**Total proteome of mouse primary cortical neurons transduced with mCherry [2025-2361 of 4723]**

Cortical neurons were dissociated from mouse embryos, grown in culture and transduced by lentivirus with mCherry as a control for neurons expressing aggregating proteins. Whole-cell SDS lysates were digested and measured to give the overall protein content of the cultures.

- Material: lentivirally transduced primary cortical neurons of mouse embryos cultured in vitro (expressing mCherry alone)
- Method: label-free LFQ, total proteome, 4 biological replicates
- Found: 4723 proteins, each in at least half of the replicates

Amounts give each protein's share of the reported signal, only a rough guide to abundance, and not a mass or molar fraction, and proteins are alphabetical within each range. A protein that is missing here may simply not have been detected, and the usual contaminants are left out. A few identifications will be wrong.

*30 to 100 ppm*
gene name	protein
Acad8	Isobutyryl-CoA dehydrogenase, mitochondrial
Acbd3	Golgi resident protein GCP60
Acsl6	Long-chain-fatty-acid--CoA ligase 6
Actr3b	Actin-related protein 3B
Adar	Double-stranded RNA-specific adenosine deaminase
Afg2a	ATPase family gene 2 protein homolog A
Alad	Delta-aminolevulinic acid dehydratase
Alcam	CD166 antigen
Anapc5	Anaphase-promoting complex subunit 5
Ankmy2	Ankyrin repeat and MYND domain-containing protein 2
Anxa7	Annexin A7
Arf6	ADP-ribosylation factor 6
Arid1a	AT-rich interactive domain-containing protein 1A
Arl6	ADP-ribosylation factor-like protein 6
Astn1	Astrotactin-1
Atg7	Ubiquitin-like modifier-activating enzyme ATG7
Atp2b3	Calcium-transporting ATPase
Atp5mk	ATP synthase F(0) complex subunit k, mitochondrial
Auh	Methylglutaconyl-CoA hydratase, mitochondrial
Bicd2	Protein bicaudal D homolog 2
Bola2	BolA-like protein 2
Bphl	Serine hydrolase BPHL
Brix1	Ribosome biogenesis protein BRX1 homolog
Btbd8	BTB/POZ domain-containing protein 8
Calb2	Calretinin
Camk1d	Calcium/calmodulin-dependent protein kinase type 1D
Camkk2	Calcium/calmodulin-dependent protein kinase kinase 2
Capn5	Calpain-5
Capns1	Calpain small subunit 1
Cc2d1a	Coiled-coil and C2 domain-containing protein 1A
Ccdc22	Coiled-coil domain-containing protein 22
Ccdc6	Coiled-coil domain-containing protein 6
Ccdc93	Coiled-coil domain-containing protein 93
Cdipt	CDP-diacylglycerol--inositol 3-phosphatidyltransferase
Cdk17	Cyclin-dependent kinase 17
Chmp1a	Charged multivesicular body protein 1a
Chmp1b2/Chmp1b1	Charged multivesicular body protein 1B2
Chmp7	Charged multivesicular body protein 7
Cirbp	Cold-inducible RNA-binding protein
Clic1	Chloride intracellular channel protein 1
Clint1	Clathrin interactor 1
Cnot9	CCR4-NOT transcription complex subunit 9
Coasy	Bifunctional coenzyme A synthase
Cops7b	COP9 signalosome complex subunit 7b
Cops8	COP9 signalosome complex subunit 8
Copz1	Coatomer subunit zeta-1
Cox6b1	Cytochrome c oxidase subunit 6B1
Cox6c	Cytochrome c oxidase subunit 6C
Cpsf2	Cleavage and polyadenylation specificity factor subunit 2
Crk	Adapter molecule crk
Cryz	Quinone oxidoreductase
Ctnnbl1	Beta-catenin-like protein 1
Cttnbp2	Cortactin-binding protein 2
Cyb5r1	NADH-cytochrome b5 reductase 1
Cyfip1	Cytoplasmic FMR1-interacting protein 1
Cyth2	Cytohesin-2
Daam1	Disheveled-associated activator of morphogenesis 1
Dab2ip	Disabled homolog 2-interacting protein
Dctn5	Dynactin subunit 5
Ddx41	Probable ATP-dependent RNA helicase DDX41
Dgke	Diacylglycerol kinase epsilon
Dgki	Diacylglycerol kinase iota
Dhfr	Dihydrofolate reductase
Dlgap1	Disks large-associated protein 1
Dmtn	Dematin
Dnaja3	DnaJ homolog subfamily A member 3, mitochondrial
Drg1	Developmentally-regulated GTP-binding protein 1
Dusp3	Dual specificity protein phosphatase 3
Egfr	Epidermal growth factor receptor
Eif2a	Eukaryotic translation initiation factor 2A
Eif2b1	Translation initiation factor eIF2B subunit alpha
Eif2b3	Translation initiation factor eIF2B subunit gamma
Eif2b5	Translation initiation factor eIF2B subunit epsilon
Eif3j1/Eif3j2	Eukaryotic translation initiation factor 3 subunit J-A
Eif3k	Eukaryotic translation initiation factor 3 subunit K
Eif6	Eukaryotic translation initiation factor 6
Elmo2	Engulfment and cell motility protein 2
Emc2	ER membrane protein complex subunit 2
Emc8	ER membrane protein complex subunit 8
Eml2	Echinoderm microtubule-associated protein-like 2
Epn1	Epsin-1
Exog	Nuclease EXOG, mitochondrial
Fads1	Acyl-CoA (8-3)-desaturase
Faf2	FAS-associated factor 2
Fbxo41	F-box only protein 41
Fchsd2	F-BAR and double SH3 domains protein 2
Fdxr	NADPH:adrenodoxin oxidoreductase, mitochondrial
Fhl1	Four and a half LIM domains protein 1
Fis1	Mitochondrial fission 1 protein
Fkbp5	Peptidyl-prolyl cis-trans isomerase FKBP5
Gabra2	Gamma-aminobutyric acid receptor subunit alpha-2
Gad1	Glutamate decarboxylase 1
Gak	Cyclin-G-associated kinase
Galk1	Galactokinase
Gar1	H/ACA ribonucleoprotein complex subunit 1
Gatm	Glycine amidinotransferase, mitochondrial
Gba1	Lysosomal acid glucosylceramidase
Gbf1	Golgi-specific brefeldin A-resistance guanine nucleotide exchange factor 1
Gcat	2-amino-3-ketobutyrate coenzyme A ligase, mitochondrial
Gcdh	Glutaryl-CoA dehydrogenase, mitochondrial
Gclm	Glutamate--cysteine ligase regulatory subunit
Gemin5	Gem-associated protein 5
Gga1	ADP-ribosylation factor-binding protein GGA1
Gid8	Glucose-induced degradation protein 8 homolog
Gipc1	PDZ domain-containing protein GIPC1
Glrx5	Glutaredoxin-related protein 5, mitochondrial
Gnb4	Guanine nucleotide-binding protein subunit beta-4
Gng2	Guanine nucleotide-binding protein G(I)/G(S)/G(O) subunit gamma-2
Golga2	Golgin subfamily A member 2
Gria1	Glutamate receptor 1
Gripap1	GRIP1-associated protein 1
Gsr	Glutathione reductase, mitochondrial
Gtf3c1	General transcription factor 3C polypeptide 1
Gys1	Glycogen [starch] synthase, muscle
Hdac1	Histone deacetylase 1
Hdac6	Protein deacetylase HDAC6
Heatr1	HEAT repeat-containing protein 1
Heatr5b	HEAT repeat-containing protein 5B
Hibch	3-hydroxyisobutyryl-CoA hydrolase, mitochondrial
Hip1r	Huntingtin-interacting protein 1-related protein
Hpcal4	Hippocalcin-like protein 4
Hspa14	Heat shock 70 kDa protein 14
Htt	Huntingtin
Ilk	Scaffold protein ILK
Impact	Protein IMPACT
Impdh1	Inosine-5'-monophosphate dehydrogenase 1
Irgq	Immunity-related GTPase family Q protein
Jup	Junction plakoglobin
Kctd16	BTB/POZ domain-containing protein KCTD16
Kifbp	KIF-binding protein
Kpna3	Importin subunit alpha-4
Lamp2	Lysosome-associated membrane glycoprotein 2
Las1l	Ribosomal biogenesis protein LAS1L
Lgalsl	Galectin-related protein
Lman2	Vesicular integral-membrane protein VIP36
Lpcat1	Lysophosphatidylcholine acyltransferase 1
Lsm4	U6 snRNA-associated Sm-like protein LSm4
Lsm6	U6 snRNA-associated Sm-like protein LSm6
Manf	Mesencephalic astrocyte-derived neurotrophic factor
Mast1	Microtubule-associated serine/threonine-protein kinase 1
Mat2b	Methionine adenosyltransferase 2 subunit beta
Mbd3	Methyl-CpG-binding domain protein 3
Mcrip1	Mapk-regulated corepressor-interacting protein 1
Mecr	Enoyl-[acyl-carrier-protein] reductase, mitochondrial
Micu1	Calcium uptake protein 1, mitochondrial
Mlec	Malectin
Mlf2	Myeloid leukemia factor 2
Mms19	MMS19 nucleotide excision repair protein homolog
Mocs3	Adenylyltransferase and sulfurtransferase MOCS3
Mpp2	MAGUK p55 subfamily member 2
Mrpl13	Large ribosomal subunit protein uL13m
Mrpl21	Large ribosomal subunit protein bL21m
Mrpl24	Large ribosomal subunit protein uL24m
Mrpl43	Large ribosomal subunit protein mL43
Mrpl44	Large ribosomal subunit protein mL44
Mrpl46	Large ribosomal subunit protein mL46
Mrpl47	Large ribosomal subunit protein uL29m
Mrps10	Small ribosomal subunit protein uS10m
Mrps16	Small ribosomal subunit protein bS16m
Mrps18b	Small ribosomal subunit protein mS40
Mrps25	Small ribosomal subunit protein mS25
Mrps7	Small ribosomal subunit protein uS7m
Msh6	DNA mismatch repair protein Msh6
Mtap	S-methyl-5'-thioadenosine phosphorylase
Mtco1	Cytochrome c oxidase subunit 1
Mtfr1l	Mitochondrial fission regulator 1-like
Mtmr7	Phosphatidylinositol-3-phosphate phosphatase MTMR7
Mtnd4	NADH-ubiquinone oxidoreductase chain 4
Mtnd5	NADH-ubiquinone oxidoreductase chain 5
Ndufa7	NADH dehydrogenase [ubiquinone] 1 alpha subcomplex subunit 7
Ndufb3	NADH dehydrogenase [ubiquinone] 1 beta subcomplex subunit 3
Ndufb5	NADH dehydrogenase [ubiquinone] 1 beta subcomplex subunit 5, mitochondrial
Ndufb9	NADH dehydrogenase [ubiquinone] 1 beta subcomplex subunit 9
Ndufc2	NADH dehydrogenase [ubiquinone] 1 subunit C2
Nefl	Neurofilament light polypeptide
Nfasc	Neurofascin
Nif3l1	NIF3-like protein 1
Nos1	Nitric oxide synthase 1
Nr2f1	COUP transcription factor 1
Nsd1	Histone-lysine N-methyltransferase, H3 lysine-36 specific
Nt5c	5'(3')-deoxyribonucleotidase, cytosolic type
Nt5c2	Cytosolic purine 5'-nucleotidase
Nudcd3	NudC domain-containing protein 3
Nup107	Nuclear pore complex protein Nup107
Nup133	Nuclear pore complex protein Nup133
Nup85	Nuclear pore complex protein Nup85
Oxsr1	Serine/threonine-protein kinase OSR1
Pabpn1	Polyadenylate-binding protein 2
Pak5	Serine/threonine-protein kinase PAK 5
Pcyt1a	Choline-phosphate cytidylyltransferase A
Pdcd6	Programmed cell death protein 6
Pde4dip	Myomegalin
Pdp1	[Pyruvate dehydrogenase [acetyl-transferring]]-phosphatase 1, mitochondrial
Pdpk1	3-phosphoinositide-dependent protein kinase 1
Pdxdc1	Pyridoxal-dependent decarboxylase domain-containing protein 1
Pelp1	Proline-, glutamic acid- and leucine-rich protein 1
Pex5	Peroxisomal targeting signal 1 receptor
Pfdn1	Prefoldin subunit 1
Pfdn2	Prefoldin subunit 2
Phf14	PHD finger protein 14
Pick1	Galectin
Pik3ca	Phosphatidylinositol 4,5-bisphosphate 3-kinase catalytic subunit alpha isoform
Pitpnb	Phosphatidylinositol transfer protein beta isoform
Pitpnm1	Membrane-associated phosphatidylinositol transfer protein 1
Plpp3	Phospholipid phosphatase 3
Pomgnt2	Protein O-linked-mannose beta-1,4-N-acetylglucosaminyltransferase 2
Ppp1cc	Serine/threonine-protein phosphatase PP1-gamma catalytic subunit
Ppp1r9a	Neurabin-1
Ppt1	Palmitoyl-protein thioesterase 1
Preb	Guanine nucleotide-exchange factor SEC12
Prepl	Prolyl endopeptidase-like
Prickle2	Prickle-like protein 2
Prkaa2	5'-AMP-activated protein kinase catalytic subunit alpha-2
Prkdc	DNA-dependent protein kinase catalytic subunit
Prpf3	U4/U6 small nuclear ribonucleoprotein Prp3
Prpf31	U4/U6 small nuclear ribonucleoprotein Prp31
Prpf38a	Pre-mRNA-splicing factor 38A
Prpsap1	Phosphoribosyl pyrophosphate synthase-associated protein 1
Prrc2a	Protein PRRC2A
Prrc2b	Protein PRRC2B
Psmd9	26S proteasome non-ATPase regulatory subunit 9
Psme2	Proteasome activator complex subunit 2
Rab11fip2	Rab11 family-interacting protein 2
Rab21	Ras-related protein Rab-21
Rab23	Ras-related protein Rab-23
Rab31	Ras-related protein Rab-31
Rab4a	Ras-related protein Rab-4A
Rabep1	Rab GTPase-binding effector protein 1
Rabggta	Geranylgeranyl transferase type-2 subunit alpha
Rabl6	Rab-like protein 6
Raf1	RAF proto-oncogene serine/threonine-protein kinase
Ralyl	RNA-binding Raly-like protein
Ranbp3	Ran-binding protein 3
Rapgef4	Rap guanine nucleotide exchange factor 4
Rasa3	Ras GTPase-activating protein 3
Rbm17	Splicing factor 45
Rdh14	Retinol dehydrogenase 14
Rdx	Radixin
Rer1	Protein RER1
Ric8a	Chaperone Ric-8A
Rlbp1	Retinaldehyde-binding protein 1
Rnf214	RING finger protein 214
Rpf2	Ribosome production factor 2 homolog
Rpl22l1	Ribosomal protein eL22-like 1
Rprd1a	Regulation of nuclear pre-mRNA domain-containing protein 1A
Rps6ka5	Ribosomal protein S6 kinase alpha-5
Rtf1	RNA polymerase-associated protein RTF1 homolog
Sar1b	Small COPII coat GTPase SAR1B
Sart1	U4/U6.U5 tri-snRNP-associated protein 1
Sbno1	Protein strawberry notch homolog 1
Scd2	Stearoyl-CoA desaturase 2
Scyl2	SCY1-like protein 2
Sdf2	Stromal cell-derived factor 2
Sdhc	Succinate dehydrogenase cytochrome b560 subunit, mitochondrial
Sec63	Translocation protein SEC63 homolog
Seh1l	Nucleoporin SEH1
Setd3	Actin-histidine N-methyltransferase
Sh3gl1	Endophilin-A2
Sh3glb2	Endophilin-B2
Slc1a4	Neutral amino acid transporter A
Slc25a13	Electrogenic aspartate/glutamate antiporter SLC25A13, mitochondrial
Slc25a25	Mitochondrial adenyl nucleotide antiporter SLC25A25
Slc25a51	Mitochondrial nicotinamide adenine dinucleotide transporter SLC25A51
Slc32a1	Vesicular inhibitory amino acid transporter
Slc8a2	Sodium/calcium exchanger 2
Smarcc1	SWI/SNF complex subunit SMARCC1
Smarce1	SWI/SNF-related matrix-associated actin-dependent regulator of chromatin subfamily E member 1
Smpd3	Sphingomyelin phosphodiesterase 3
Snx1	Sorting nexin-1
Sorbs1	Sorbin and SH3 domain-containing protein 1
Sorcs2	VPS10 domain-containing receptor SorCS2
Sqstm1	Sequestosome-1
Srp14	Signal recognition particle 14 kDa protein
Ssr4	Translocon-associated protein subunit delta
Stmn3	Stathmin-3
Strip1	Striatin-interacting protein 1
Strn3	Striatin-3
Stt3a	Dolichyl-diphosphooligosaccharide--protein glycosyltransferase subunit STT3A
Stx7	Syntaxin-7
Supt6h	Transcription elongation factor SPT6
Surf4	Surfeit locus protein 4
Sv2b	Synaptic vesicle glycoprotein 2B
Tamm41	Phosphatidate cytidylyltransferase, mitochondrial
Tbca	Tubulin-specific chaperone A
Tcea1	Transcription elongation factor A protein 1
Tenm4	Teneurin-4
Tes	Testin
Thoc5	THO complex subunit 5 homolog
Thumpd3	tRNA (guanine(6)-N(2))-methyltransferase THUMP3
Tjp1	Tight junction protein 1
Tln1	Talin-1
Tm7sf2	Delta(14)-sterol reductase TM7SF2
Tm9sf2	Transmembrane 9 superfamily member 2
Tmed2	Transmembrane emp24 domain-containing protein 2
Tmed7	Transmembrane emp24 domain-containing protein 7
Tmem11	Transmembrane protein 11, mitochondrial
Tmem33	Transmembrane protein 33
Tmem35a	Novel acetylcholine receptor chaperone
Tomm20	Mitochondrial import receptor subunit TOM20 homolog
Tomm22	Mitochondrial import receptor subunit TOM22 homolog
Top3b	DNA topoisomerase 3-beta-1
Tpd52	Tumor protein D52
Tpd52l2	Tumor protein D54
Tppp	Tubulin polymerization-promoting protein
Trappc11	Trafficking protein particle complex subunit 11
Trappc3	Trafficking protein particle complex subunit 3
Trappc6b	Trafficking protein particle complex subunit 6B
Trim27	Zinc finger protein RFP
Trim9	E3 ubiquitin-protein ligase TRIM9
Trmt112	Multifunctional methyltransferase subunit TRM112-like protein
Trnt1	CCA tRNA nucleotidyltransferase 1, mitochondrial
Ttc3	E3 ubiquitin-protein ligase TTC3
Tubg1/Tubg2	Tubulin gamma-1 chain
Tut7	Terminal uridylyltransferase 7
Txndc17	Thioredoxin domain-containing protein 17
Txndc5	Thioredoxin domain-containing protein 5
Uba3	NEDD8-activating enzyme E1 catalytic subunit
Ube2k	Ubiquitin-conjugating enzyme E2 K
Ube2z	Ubiquitin-conjugating enzyme E2 Z
Ubqln1	Ubiquilin-1
Ugp2	UTP--glucose-1-phosphate uridylyltransferase
Usp39	Ubiquitin carboxyl-terminal hydrolase 39
Vgf	Neurosecretory protein VGF
Vps35l	VPS35 endosomal protein-sorting factor-like
Vps39	Vam6/Vps39-like protein
Vti1b	Vesicle transport through interaction with t-SNAREs homolog 1B
Washc4	WASH complex subunit 4
Washc5	WASH complex subunit 5
Wbp2	WW domain-binding protein 2
Wdfy3	WD repeat and FYVE domain-containing protein 3
Wdr13	WD repeat-containing protein 13
Wdr26	WD repeat-containing protein 26
Wdr48	WD repeat-containing protein 48
Wdr5	WD repeat-containing protein 5
Xpot	Exportin-T
Yme1l1	ATP-dependent zinc metalloprotease YME1L1
Ythdf3	YTH domain-containing family protein 3